## Mus musculus Mnat1 (CDK-activating kinase assembly factor MAT1)

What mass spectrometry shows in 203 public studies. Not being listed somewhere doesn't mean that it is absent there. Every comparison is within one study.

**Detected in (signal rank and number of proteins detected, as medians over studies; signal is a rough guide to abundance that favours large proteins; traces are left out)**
• pancreatic cancer organoids	#1400 of 5100 (1 study)
• somites	#1800 of 7500 (1 study)
• pluripotent stem cells	#1700 of 7000 (1 study)
• lung adenocarcinoma cells	#1600 of 5500 (1 study)
• CGR8 cells	#1700 of 6000 (1 study)
• hepatoma cells	#2200 of 8600 (1 study)
• posterior presomitic mesoderm	#2100 of 7400 (1 study)
• anterior presomitic mesoderm	#2200 of 7500 (1 study)
• round spermatids	#2000 of 6100 (2 studies, 1700 to 2300)
• gastruloids	#1800 of 5000 (1 study)
• cancer-associated fibroblasts	#2000 of 5500 (1 study)
• Pfa1 cells	#1700 of 4100 (1 study)
• Th2 cells	#2300 of 7200 (2 studies, 1900 to 2800)
• spermatogonia	#2100 of 5900 (2 studies, 2000 to 2300)
• blood progenitor cells	#2600 of 8300 (1 study)
• embryonic stem cells	#2000 of 5000 (24 studies, middle half 1500 to 2600)
• blastocyst	#1900 of 4300 (2 studies, 1500 to 2300)
• embryo	#2300 of 5700 (1 study)
• thymus	#2700 of 7900 (2 studies, 1200 to 4200)
• retinal progenitor cells	#2100 of 4700 (1 study)
• head	#2300 of 5800 (1 study)
• neural stem cells	#2400 of 6200 (2 studies, 870 to 4000)
• spermatocytes	#2600 of 7000 (1 study)
• BV-2 cells	#2400 of 6200 (3 studies, 1800 to 3100)
• LLC cells	#2400 of 5500 (1 study)
• astrocytes	#2500 of 6200 (1 study)
• pancreatic epithelial cells	#2400 of 5400 (1 study)
• naive CD4+ T cells	#2000 of 3800 (1 study)
• E0771 cells	#2600 of 6000 (1 study)
• morula	#1900 of 3300 (1 study)
• CD8+ T cells	#2800 of 6800 (10 studies, middle half 2400 to 3500)
• tail tendon	#1600 of 2300 (1 study)
• preCFU-E bone marrow progenitors	#2300 of 4400 (1 study)
• activated splenocytes	#2500 of 5000 (1 study)
• activated CD4+ T cells	#2400 of 4600 (2 studies, 2100 to 2600)
• CD4+ T cells	#3000 of 7100 (7 studies, 2700 to 4300)
• podocytes	#3000 of 7400 (1 study)
• small cell lung cancer cells	#2700 of 5700 (1 study)
• B16 cells	#2700 of 5600 (1 study)
• testis	#2900 of 6600 (6 studies, 2200 to 4400)
• neuroblastoma tumor	#3300 of 8200 (2 studies, 2800 to 3800)
• B16-F10 cells	#3100 of 7400 (1 study)
• lymph node T cells	#3100 of 7000 (1 study)
• forebrain excitatory neurons	#2600 of 4700 (1 study)
• embryonic fibroblasts	#3200 of 6900 (12 studies, middle half 2600 to 4000)
• cytotoxic T cells	#3100 of 6600 (5 studies, 2300 to 4000)
• MutuDC cells	#3100 of 6400 (1 study)
• kidney	#3100 of 6800 (3 studies, 1600 to 6800)
• BMA3.1A7 cells	#2900 of 5500 (1 study)
• forearm bone	#3100 of 6400 (1 study)
• Neuro-2a cells	#3400 of 7200 (2 studies, 2800 to 3900)
• Ba/F3 cells	#3000 of 5700 (1 study)
• iKras PDAC cells	#2800 of 5100 (1 study)
• femur	#3200 of 6200 (1 study)
• Hoxb8 progenitor cells	#2800 of 4800 (1 study)
• ML-1 cells	#3400 of 7000 (1 study)
• spleen T cells	#2300 of 3300 (1 study)
• primary myoblasts	#3100 of 6000 (1 study)
• cerebellum	#3300 of 6900 (1 study)
• lung	#3600 of 8000 (2 studies, 2900 to 4300)
• pelvis	#3200 of 6100 (1 study)
• glomerulus	#3300 of 6300 (1 study)
• Hepa 1-6 cells	#3200 of 6100 (2 studies, 2500 to 4000)
• immortalized bone marrow-derived macrophages	#3000 of 5100 (3 studies, 2800 to 3300)
• lung tumor	#3100 of 5500 (1 study)
• CLU177 cells	#2700 of 4100 (1 study)
• activated B cells	#3700 of 7800 (2 studies, 3300 to 4100)
• microglia	#3500 of 6700 (4 studies, 2900 to 5300)
• B cells	#3500 of 6800 (2 studies, 3300 to 3700)
• peritoneal macrophages	#3600 of 6800 (1 study)
• mIMCD-3 cells	#3100 of 5100 (2 studies, 2700 to 3500)
• cortical neurons (Mus musculus with West Nile virus)	#3100 of 4800 (1 study)
• Th17 cells	#3500 of 6000 (1 study)
• γδT17 cells	#3500 of 6100 (1 study)
• mast cells	#3600 of 6600 (1 study)
• T cells	#3700 of 6800 (2 studies, 3500 to 3900)
• colon epithelial cells	#3400 of 5800 (2 studies, 2400 to 4500)
• marginal zone B cells	#3200 of 4900 (1 study)
• splenic marginal zone B cells	#3200 of 4900 (1 study)
• RAW264.7 cells	#3400 of 5500 (2 studies, 3200 to 3600)
• muscle stem cells	#3500 of 5900 (2 studies, 3000 to 4000)
• fibroblasts	#4100 of 7900 (1 study)
• ovary	#4100 of 7900 (1 study)
• immortalized macrophages	#3300 of 4900 (1 study)
• epididymal white adipose tissue	#3300 of 4800 (1 study)
• MEF cells	#3400 of 5100 (1 study)
• hematopoietic progenitor cells	#3900 of 6600 (1 study)
• spinal cord stem cell cultures	#3300 of 4900 (1 study)
• NIH-3T3 cells	#3900 of 6800 (3 studies, 3200 to 4700)
• spleen B cells	#3700 of 5900 (2 studies, 3600 to 3800)
• pancreatic cancer cells	#4000 of 7100 (1 study)
• neocortex	#3400 of 5100 (1 study)
• bone marrow inflammatory monocytes	#3900 of 6700 (1 study)
• hepatocytes	#4100 of 7100 (2 studies, 4000 to 4200)
• MIN6 cells	#4500 of 8300 (1 study)
• embryo head	#4200 of 7400 (1 study)
• MH22a cells	#3900 of 6300 (1 study)
• liver	#4300 of 7200 (8 studies, middle half 3000 to 5200)
• LM3 cells	#3800 of 5800 (1 study)
• IMG microglial cells	#4500 of 7700 (2 studies, 4200 to 4800)
• bone marrow-derived macrophages	#4200 of 6500 (3 studies, 3000 to 5000)
• retina	#4600 of 7700 (1 study)
• cortical neurons	#4500 of 7000 (2 studies, 3300 to 5600)
• splenic red pulp macrophages	#4300 of 6400 (1 study)
• gonadal adipose tissue	#4300 of 6400 (1 study)
• spleen	#4900 of 8100 (4 studies, 2200 to 5700)
• tenocytes	#4300 of 6200 (1 study)
• intestinal epithelial cells	#4700 of 7300 (1 study)
• liver sinusoidal endothelial cells	#4500 of 6500 (1 study)
• adipose tissue	#4500 of 6500 (1 study)
• colon	#5500 of 9400 (2 studies, 5200 to 5800)
• cultured microglia	#4800 of 7000 (1 study)
• large intestine	#5000 of 7300 (1 study)
• glomeruli	#5900 of 9700 (1 study)
• primary neurons	#5800 of 9200 (1 study)
• kidney glomerulus	#6100 of 8800 (1 study)
• brain	#6500 of 9700 (2 studies, 6400 to 6700)

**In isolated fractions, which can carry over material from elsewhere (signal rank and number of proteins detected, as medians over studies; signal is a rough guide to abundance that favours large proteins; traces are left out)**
• brain, pericentric heterochromatin	#690 of 2800 (1 study)
• early differentiated embryonic stem cells, chromatin	#840 of 4200 (1 study)
• embryonic stem cells, chromatin	#790 of 3500 (3 studies, 790 to 1200)
• epiblast stem cells, chromatin	#890 of 4000 (1 study)

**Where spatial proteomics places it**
• nucleus	liver

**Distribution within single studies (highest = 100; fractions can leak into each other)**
• BV-2 cells 100, microglia 64, cultured microglia 13

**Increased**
• mouse oocytes and preimplantation embryos | 8-cell embryo vs 4-cell embryo | quantified only in 8-cell (n=3)
• primary B cells from mouse lymph nodes, activated in culture | LPS + IL-4 stimulation vs naive | 1.7-fold (n=3)
• primary B cells from mouse lymph nodes | activated vs naive | 1.9-fold (n=3)
• CD19+ B cells sorted from lymph nodes of adult C57BL/6 mice | LPS and IL-4 (24 h) vs naive | 2.1-fold (n=3)
• B cells purified from lymph nodes of adult C57BL/6 mice | anti-CD40 + IL-4 (40 h) vs naive | 2.1-fold (n=3)
• B cells purified from lymph nodes of adult C57BL/6 mice | anti-IgM (40 h) vs naive | 1.8-fold (n=3)
• B cells purified from lymph nodes of adult C57BL/6 mice | anti-IgM + anti-CD40 (40 h) vs naive | 2.2-fold (n=3)
• B cells purified from lymph nodes of adult C57BL/6 mice | anti-IgM + anti-CD40 + IL-4 (40 h) vs naive | 2.7-fold (n=3)
• B cells purified from lymph nodes of adult C57BL/6 mice | anti-IgM + IL-4 (40 h) vs naive | 2.7-fold (n=3)
• blastocysts from C57BL/6J female x PWK/PhJ male mice, cultured in vitro from 8-cell embryos vs full-grown oocytes of C57BL/6J female mice | blastocyst vs full-grown oocyte | quantified only in Blastocyst (n=2)
• CD8+ T cells from wild-type mice | CD3/CD28 stimulation for 48 h vs not stimulated, Foxk1 knockout | 1.9-fold (n=4)
• mouse embryonic fibroblasts and early iPSC colonies during reprogramming with Yamanaka factors | day 3 vs day 0 of reprogramming, CYLD-deficient | 1.6-fold (n=3)
• chromatin purified by SPACE from 46C mouse embryonic stem cells | 2i + LIF medium vs serum + LIF medium | 1.7-fold (n=2)
• immortalized mouse macrophages with CRISPR MARCKS knockout | LPS (6 h) vs untreated, in MARCKS knockout cells | 1.9-fold (n=3)
• immortalized mouse macrophages with CRISPR MARCKS knockout | LPS (24 h) vs untreated, in MARCKS knockout cells | 1.9-fold (n=3)
• quiescent primary lung fibroblasts from mice, grown to confluence in culture | 32 °C vs 37 °C, both in 350 mOsm/l medium | 1.3-fold (n=2)
• mouse NIH-3T3 fibroblasts | valinomycin with oleic acid vs valinomycin alone | 2.6-fold (n=3)
• primary hepatocytes isolated from liver of adult male C57BL/6NTac mice and 2D-cultured vs liver of adult male C57BL/6NTac mice | 24 h 2D culture of primary hepatocytes vs whole liver | 2.6-fold (n=8)
• right ventricle of mice | Pkp2 conditional knockout vs control | 1.5-fold (n=5)
• sciatic nerve of 4-week-old male mice | spared nerve injury vs sham surgery, 14 days after | 1.6-fold (n=6)
• sorted male germ cells from mouse testis | early pachytene vs zygotene spermatocytes | 1.6-fold (n=3)

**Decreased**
• neutrophils differentiated from mouse Hoxb8 cells for 4 days vs mouse Hoxb8 cell-derived progenitors, before differentiation | day 4 neutrophils vs day 0 progenitors, control cells | quantified only in d0 control (n=3)
• J774.2 mouse macrophage cells | Mycobacterium tuberculosis infection (MOI 5, 24 h) vs uninfected | 1.6-fold (n=3)
• kidney of C57BL/6J mice | 4 weeks vs 1 week of age | 1.6-fold (n=10)
• mouse embryonic fibroblast (MEF) cells | osmotic stress (sucrose 450 mosm/L, 24 h) vs control medium, both mock transfected | 2-fold (n=5)
• mouse embryonic fibroblast (MEF) cells | osmotic stress (sucrose 450 mosm/L, 24 h) vs control medium, both Bpgm knockdown | 1.7-fold (n=5)
• oocyte-like cells (mini-oocytes) induced in culture from mouse embryonic stem cells vs fully grown oocytes collected from ovaries of mice | 4F mini-oocytes (day 21) vs in vivo fully grown oocytes | 1.6-fold (n=3)
• MutuDC dendritic cell line from mouse | CpG vs mock | 1.5-fold (n=3)
• spleen of C57BL/6J mice | 4 weeks vs 1 week of age | 1.5-fold (n=10)

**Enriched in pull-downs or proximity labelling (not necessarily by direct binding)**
• anti-FLAG pull-downs from crosslinked chromatin of mouse embryonic stem cells | wild-type Morc3-3xFLAG rescue pull-down vs untagged control pull-down | quantified only in Morc3 wt rescue (n=3)

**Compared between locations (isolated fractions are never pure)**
• FACS-sorted cells from mouse embryonic stem cell-derived gastruloids | BFP-positive vs reporter-negative cells | 1.7-fold higher (n=3)
• Mus musculus | preCFU-E vs preMegE, both wild type | 1.9-fold higher (n=3)

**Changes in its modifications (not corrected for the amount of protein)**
• T51 phosphorylation (P51948): Erk1-knockout, Erk2-null mouse embryonic stem cells expressing analogue-sensitive Erk2 Q103A and inducible cRAF-ErT2 | 4OHT induction of cRAF-ErT2 (2 h) vs non-induced, both with DMSO | 1.8-fold lower (n=3)